**XPO1 Exportin 1, Cavia porcellus [A0A286XB55]**

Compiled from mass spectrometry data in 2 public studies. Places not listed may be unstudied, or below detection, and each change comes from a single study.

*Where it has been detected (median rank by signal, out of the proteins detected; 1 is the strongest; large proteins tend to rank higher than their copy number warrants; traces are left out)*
• retina | #230 of 6600 (1 study)
• choroid | #360 of 6700 (1 study)
• sclera | #650 of 6100 (1 study)
• cochlea | #650 of 1300 (1 study)